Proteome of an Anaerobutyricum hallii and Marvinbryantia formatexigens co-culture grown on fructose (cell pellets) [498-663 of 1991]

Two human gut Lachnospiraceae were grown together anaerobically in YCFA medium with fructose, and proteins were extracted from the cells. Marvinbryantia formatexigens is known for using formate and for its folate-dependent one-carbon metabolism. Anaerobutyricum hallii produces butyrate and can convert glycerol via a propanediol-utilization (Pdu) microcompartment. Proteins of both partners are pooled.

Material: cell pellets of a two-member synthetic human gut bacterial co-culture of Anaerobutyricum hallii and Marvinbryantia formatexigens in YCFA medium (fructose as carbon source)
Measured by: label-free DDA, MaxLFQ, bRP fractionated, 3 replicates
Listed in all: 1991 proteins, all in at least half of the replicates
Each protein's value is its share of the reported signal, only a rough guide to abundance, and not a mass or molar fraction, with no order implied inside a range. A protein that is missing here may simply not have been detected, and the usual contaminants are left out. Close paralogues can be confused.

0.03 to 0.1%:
CS2D02G322900.1; CS3B02G062900.1.cds1; glucose-1-phosphate adenylyltransferase, GlgD subunit (EET58256.1) from Marvinbryantia formatexigens; aminotransferase, class I/II (EET58268.1) from Marvinbryantia formatexigens; DNA-binding protein, YbaB/EbfC family (EET58417.1) from Marvinbryantia formatexigens; histidinol dehydrogenase (EET58457.1) from Marvinbryantia formatexigens; putative esterase (EET58477.1) from Marvinbryantia formatexigens; 3-deoxy-7-phosphoheptulonate synthase (EET58513.1) from Marvinbryantia formatexigens; tyrosine--tRNA ligase (EET58517.1) from Marvinbryantia formatexigens; GTP cyclohydrolase I (EET58554.1) from Marvinbryantia formatexigens; ribosome maturation factor RimP family protein (EET58623.1) from Marvinbryantia formatexigens; DJ-1 family protein (EET58668.1) from Marvinbryantia formatexigens; Hsp90 protein (EET58758.1) from Marvinbryantia formatexigens; pyruvate kinase (EET58765.1) from Marvinbryantia formatexigens; ABC transporter, ATP-binding protein (EET58815.1) from Marvinbryantia formatexigens; carbonate dehydratase (EET59253.1) from Marvinbryantia formatexigens; glycogen/starch synthase, ADP-glucose type (EET59256.1) from Marvinbryantia formatexigens.
citrate (Si)-synthase (EET59384.1) from Marvinbryantia formatexigens; homoserine dehydrogenase (EET59508.1) from Marvinbryantia formatexigens; peptide chain release factor 2 (EET59513.1) from Marvinbryantia formatexigens; SufB/sufD domain protein (EET59529.1) from Marvinbryantia formatexigens; toxic anion resistance protein TelA (EET59558.1) from Marvinbryantia formatexigens; pyrimidine-nucleoside phosphorylase (EET59613.1) from Marvinbryantia formatexigens; phosphoribosylformylglycinamidine cyclo-ligase (EET59893.1) from Marvinbryantia formatexigens; transcription termination/antitermination factor NusG (EET59930.1) from Marvinbryantia formatexigens; aminotransferase, class I/II (EET59944.1) from Marvinbryantia formatexigens; ROK family protein (EET60075.1) from Marvinbryantia formatexigens; aspartate--tRNA ligase (EET60083.1) from Marvinbryantia formatexigens; ribosomal protein L29 (EET60111.1) from Marvinbryantia formatexigens; glutamate N-acetyltransferase/amino-acid acetyltransferase (EET60214.1) from Marvinbryantia formatexigens; putative rod shape-determining protein Mbl (EET60598.1) from Marvinbryantia formatexigens; RNA polymerase sigma factor RpoD (EET60643.1) from Marvinbryantia formatexigens; BMC domain protein (EET60710.1) from Marvinbryantia formatexigens; hypothetical protein BRYFOR_07278 (EET60815.1) from Marvinbryantia formatexigens.
3-isopropylmalate dehydrogenase (EET61010.1) from Marvinbryantia formatexigens; hypothetical protein BRYFOR_07122 (EET61054.1) from Marvinbryantia formatexigens; putative endoribonuclease L-PSP (EET61115.1) from Marvinbryantia formatexigens; hypothetical protein BRYFOR_06770 (EET61125.1) from Marvinbryantia formatexigens; pyridine nucleotide-disulfide oxidoreductase (EET61212.1) from Marvinbryantia formatexigens; GMP synthase (glutamine-hydrolyzing) domain protein (EET61380.1) from Marvinbryantia formatexigens; GHMP kinase, N-terminal domain protein (EET61436.1) from Marvinbryantia formatexigens; ABC transporter, ATP-binding protein (EET61445.1) from Marvinbryantia formatexigens; RNA-binding protein, YhbY family (EET61536.1) from Marvinbryantia formatexigens; methylglyoxal synthase (EET61574.1) from Marvinbryantia formatexigens; ribosomal protein L32 (EET61710.1) from Marvinbryantia formatexigens; glucosamine-6-phosphate deaminase (EET61754.1) from Marvinbryantia formatexigens; DNA-directed RNA polymerase, omega subunit (EET61771.1) from Marvinbryantia formatexigens; diaminopimelate decarboxylase (EET61857.1) from Marvinbryantia formatexigens; adenine phosphoribosyltransferase (EET61937.1) from Marvinbryantia formatexigens; ABC transporter, ATP-binding protein (EET61946.1) from Marvinbryantia formatexigens; methionine adenosyltransferase (EET62165.1) from Marvinbryantia formatexigens.
hypothetical protein BRYFOR_05341 (EET62308.1) from Marvinbryantia formatexigens; cobalt chelatase (EET62345.1) from Marvinbryantia formatexigens; GTP-sensing transcriptional pleiotropic repressor CodY (EET62362.1) from Marvinbryantia formatexigens; hypothetical protein BRYFOR_05555 (EET62520.1) from Marvinbryantia formatexigens; carbamate kinase (EET62533.1) from Marvinbryantia formatexigens; hypothetical protein BRYFOR_05632 (EET62597.1) from Marvinbryantia formatexigens; alpha-galactosidase (EET62619.1) from Marvinbryantia formatexigens; glycosyl hydrolase family 32 (EET62621.1) from Marvinbryantia formatexigens; ABC transporter, permease protein (EET62623.1) from Marvinbryantia formatexigens; GroES-like protein (EET62659.1) from Marvinbryantia formatexigens; alpha amylase, catalytic domain protein (EET62752.1) from Marvinbryantia formatexigens; glucuronate isomerase (EET62817.1) from Marvinbryantia formatexigens; mannitol dehydrogenase domain protein (EET62819.1) from Marvinbryantia formatexigens; kinase, PfkB family (EET62820.1) from Marvinbryantia formatexigens; SH3 domain protein (EET62888.1) from Marvinbryantia formatexigens; hypothetical protein BRYFOR_05247 (EET62896.1) from Marvinbryantia formatexigens; 50S ribosomal protein L27 (WP_005343674.1).
30S ribosomal protein S6 (WP_005344024.1); sugar phosphate isomerase/epimerase (WP_005344706.1); proline--tRNA ligase (WP_006856302.1) from Roseburia intestinalis; sulfide/dihydroorotate dehydrogenase-like FAD/NAD-binding protein (WP_021906398.1); aspartate carbamoyltransferase (WP_021906798.1); superoxide reductase (WP_021906808.1); NADH dehydrogenase (WP_021907073.1) from Anaerobutyricum hallii; cupin domain-containing protein (WP_021907237.1); 50S ribosomal protein L28 (WP_021907351.1); peptide deformylase (WP_021908014.1) from Anaerobutyricum hallii; translation initiation factor IF-3 (WP_021908167.1); 30S ribosomal protein S12 (WP_022169347.1); ribose-phosphate pyrophosphokinase (WP_022170698.1) from Anaerobutyricum hallii; aminotransferase class V-fold PLP-dependent enzyme (WP_096238869.1) from Anaerobutyricum hallii; sugar kinase (WP_096238928.1); single-stranded DNA-binding protein (WP_096238961.1) from Anaerobutyricum hallii; ornithine carbamoyltransferase (WP_096238994.1).
threonine--tRNA ligase (WP_096239010.1) from Anaerobutyricum hallii; phenylalanine--tRNA ligase subunit beta (WP_096239021.1) from Anaerobutyricum hallii; peptide chain release factor 1 (WP_096239098.1) from Anaerobutyricum hallii; ABC transporter substrate-binding protein (WP_096239185.1) from Anaerobutyricum hallii; aminotransferase (WP_096239332.1) from Anaerobutyricum hallii; PTS mannose/fructose/sorbose transporter family subunit IID (WP_096239531.1) from Anaerobutyricum hallii; pyridoxal phosphate-dependent aminotransferase (WP_096239584.1) from Anaerobutyricum soehngenii; aminopeptidase (WP_096239633.1); O-acetylhomoserine aminocarboxypropyltransferase/cysteine synthase (WP_096239708.1) from Anaerobutyricum hallii; putative manganese-dependent inorganic diphosphatase (WP_096240381.1) from Anaerobutyricum hallii; nucleotide exchange factor GrpE (WP_096240410.1) from Anaerobutyricum hallii; PTS sorbitol transporter subunit IIB (WP_096240495.1); leucine--tRNA ligase (WP_096240932.1); DNA-directed RNA polymerase subunit beta' (WP_096241213.1); formate C-acetyltransferase (WP_096241254.1) from Anaerobutyricum hallii; glycogen/starch/alpha-glucan phosphorylase (WP_096241307.1).

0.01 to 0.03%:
CS2D02G573000.1; CS4B02G069300.1; methionine--tRNA ligase (EET58413.1); UMP kinase (EET58802.1); carbamoyl-phosphate synthase, small subunit (EET58810.1); carbamoyl-phosphate synthase, large subunit (EET58811.1); hypothetical protein BRYFOR_09180 (EET58891.1); membrane protein insertase, YidC/Oxa1 family (EET58897.1).
D-ala D-ala ligase N-terminal domain protein (EET59159.1); Fe-S iron-sulfur cluster assembly protein, NifU family (EET59263.1); homoserine dehydrogenase (EET59314.1); EDD domain protein, DegV family (EET59402.1); hypothetical protein BRYFOR_08604 (EET59512.1); uracil phosphoribosyltransferase (EET59600.1); histidine triad domain protein (EET59689.1); metallo-beta-lactamase domain protein (EET59909.1).
peptidase M16C associated, partial (EET60010.1); N-acetyl-gamma-glutamyl-phosphate reductase (EET60212.1); cell envelope-like function transcriptional attenuator common domain protein (EET60647.1); acetaldehyde dehydrogenase (acetylating) (EET60711.1); 4-phosphoerythronate dehydrogenase (EET60921.1); glutamate--tRNA ligase (EET61019.1); galactose/glucose-binding lipoprotein (EET61196.1); succinylglutamate desuccinylase/aspartoacylase family protein (EET61245.1).
2Fe-2S iron-sulfur cluster binding domain protein (EET61670.1); N-acetylglucosamine-6-phosphate deacetylase (EET61753.1); competence/damage-inducible domain protein CinA (EET61767.1); hypothetical protein BRYFOR_06066 (EET61874.1); histidine--tRNA ligase (EET61942.1); efflux transporter, RND family, MFP subunit (EET61945.1); ABC transporter, substrate-binding protein, family 5 (EET62148.1); ATP synthase F1, epsilon subunit (EET62598.1).
ATP synthase F1, gamma subunit (EET62600.1); putative N-acetylmannosamine-6-phosphate epimerase (EET62844.1); hypothetical protein BRYFOR_05232 (EET62881.1); arginine--tRNA ligase (EET62887.1); ribose-phosphate diphosphokinase (EET62917.1); putative glucose-1-phosphate adenylyltransferase, GlgD subunit (EET62926.1); Microbial anti-inflammatory molecule (FAEPRAA2165_01342) from Faecalibacterium duncaniae; 30S ribosomal protein S18 (WP_005344029.1).
ACT domain-containing protein (WP_005346363.1); tRNA (uridine(34)/cytosine(34)/5-carboxymethylaminomethyluridine(34)-2'-O)-methyltransferase TrmL (WP_021906323.1); PTS glucitol/sorbitol transporter subunit IIA (WP_021906394.1); phenylalanine--tRNA ligase subunit alpha (WP_021906689.1); aspartate carbamoyltransferase regulatory subunit (WP_021906797.1); cob(I)yrinic acid a,c-diamide adenosyltransferase (WP_021907071.1); ABC transporter ATP-binding protein (WP_021907171.1); HPr family phosphocarrier protein (WP_021907228.1).
elongation factor P (WP_021907673.1); glutamate--tRNA ligase (WP_096238863.1) from Anaerobutyricum hallii; formate--tetrahydrofolate ligase (WP_096238867.1); glutamate-1-semialdehyde 2,1-aminomutase (WP_096238976.1); flavin reductase (WP_096239460.1); xanthine phosphoribosyltransferase (WP_096239505.1) from Eubacteriaceae bacterium; transcription termination/antitermination protein NusA (WP_096239610.1) from Anaerobutyricum hallii; aspartate--tRNA ligase (WP_096239855.1).
23S rRNA (guanosine(2251)-2'-O)-methyltransferase RlmB (WP_096240523.1) from Anaerobutyricum hallii; oxaloacetate decarboxylase subunit alpha (WP_096240715.1) from Anaerobutyricum hallii; preprotein translocase subunit SecA (WP_096240875.1); aminoacyl-histidine dipeptidase (WP_096240959.1) from Anaerobutyricum hallii; glutamine-hydrolyzing GMP synthase (WP_096240996.1) from Anaerobutyricum hallii; 50S ribosomal protein L25 (WP_096241189.1); ATP-grasp domain-containing protein (WP_096241328.1); F0F1 ATP synthase subunit alpha (WP_096241393.1).
hypothetical protein (WP_123864871.1).